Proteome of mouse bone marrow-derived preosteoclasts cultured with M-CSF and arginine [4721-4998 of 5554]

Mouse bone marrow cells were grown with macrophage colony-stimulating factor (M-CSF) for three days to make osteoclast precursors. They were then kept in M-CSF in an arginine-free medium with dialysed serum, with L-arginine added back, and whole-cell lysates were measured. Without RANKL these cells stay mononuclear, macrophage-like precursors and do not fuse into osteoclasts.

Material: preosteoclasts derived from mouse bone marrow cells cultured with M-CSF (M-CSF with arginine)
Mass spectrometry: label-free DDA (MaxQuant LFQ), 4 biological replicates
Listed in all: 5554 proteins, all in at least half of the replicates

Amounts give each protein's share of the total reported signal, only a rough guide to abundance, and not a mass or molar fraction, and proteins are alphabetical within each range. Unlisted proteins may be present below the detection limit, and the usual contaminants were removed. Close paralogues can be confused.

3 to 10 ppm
Aagab; Abcd2; Abl2; Acap1; Acp5; Actr5; Adck1; Agfg2; Ak4; Akap12; Alas1; Amfr; Angel2; Ankrd46; Ankzf1; Ap5s1; Arfgap3.
Arhgap31; Arsg; Asb6; Asf1a; Atf7ip; Atp1b1; Atp2b4; Atpaf1; Bach1; Bag3; Baz2a; Birc2; Bltp2; Bsdc1; Btbd1; Cactin; Calhm6.
Capn5; Ccdc9; Ccnh; Ccnt1; Cd38; Cdk4; Cebpz; Cenpa; Cenpc; Cetn2; Champ1; Chlsn; Clcn3; Clec7a; Cmip; Cnot2; Coq10a.
Coq7; Cox7a1; Cpd; Crbn; Crlf2; Ctu1; Derl2; Dffa; Dmxl2; Dnaaf10; Dnaaf5; Dnajc1; Dnajc25; Dnttip1; Dnttip2; Dpy19l4; Eif2d.
Endog; Eng; Enpp4; Evi5; Eya3; Ezh1; Fam118b; Fam20c; Fam3a; Fars2; Fbxo38; Fcf1; Fkbpl; Fnbp4; Fpr2/Fpr-s1; Fundc1; Fyn.
Gas6; Gba2; Gcfc2; Gemin4; Glb1l; Glrx2; Gm5431; Gopc; Grcc10; Grsf1; Gstm2; Gstm4; Gtf2e2; H2ac20/Hist2h2aa1; Hacd4; Haus3; Hdac6.
Hddc2; Hemk2; Herc6; Hgh1; Hltf; Icmt; Ifitm2; Iigp1c; Il2rg; Ipo8; Iqsec2; Irag2; Irf2; Irf9; Isca2; Itfg1; Ivns1abp.
Kank2; Kat8; Kbtbd2; Kcnk6; Klc2; Kri1; Lrrc41; Lrrc58; Lrsam1; Map3k4; Map3k5; Map3k7; Mapk8; Mars2; Mast3; Mcm3ap; Mcrip1.
Mib1; Mlst8; Mmp14; Mob3c; Mocs2; Mrpl18; Mrpl54; Mrps18a; Msrb2; Mta3; Nbeal1; Ncapd3; Nckipsd; Ncoa7; Ndor1; Ndufaf7; Nedd4.
Nkiras2; Nmt2; Nob1; Nolc1; Nrbf2; Nudt19; Ogfod1; Optn; Osbpl2; Osbpl7; Oxnad1; Peak1; Phaf1; Phf3; Piezo1; Pih1d1; Pik3r2.
Pld2; Pls1; Plxdc2; Pno1; Polr1f; Polr2l; Polr3b; Ppp4r3b; Prpf18; Psen1; Ptpn18; UPF0598 protein C8orf82 homolog (Q8VE95); Rab27b; Rapgef6; Recql; Reep4; Reps2.
Retreg2; Rexo4; Rif1; Rimoc1; Ring1; Rnf14; Rpf1; Rpp14; Rprd1a; Rras2; Rrm2; Rtf2; Rusf1; Scamp5; Sccpdh; Septin1; Serpinb2.
Sh3tc1; Slc10a7; Slc25a15; Slc25a19; Slc2a1; Slc30a1; Slc30a5; Slc39a10; Slc43a1; Slc7a5; Slc8b1; Smarca2; Smc6; Smg7; Snx10; Snx13; Snx14.
Snx7; Spns1; Srek1; Srpk2; St3gal4; Stambpl1; Strada; Stx18; Sugp1; Sumf1; Swi5; Taf10; Taf2; Taf7; Tanc2; Tasor; Tax1bp1.
Tbc1d10a; Tbc1d8b; Tbcel; Tecpr2; Terf2; Tex2; Tfb1m; Them6; Thtpa; Tiam1; Timp3; Tjp2; Tlr3; Tmem106b; Tmem209; Tmem38b; Tomm40l.
Tp53bp1; Traf6; Ttc1; Ttc13; Ttc39c; Ttpal; Ube3b; Ubr7; Ubtd1; Ugt1a6/Ugt1a2/Ugt1a1; Uqcc2; Usb1; Usp12; Vps37b; Wwox; Xaf1; Xpnpep3.
Ybx3; Zfyve16; Zfyve19; Zmat2; Znf326; Znf800.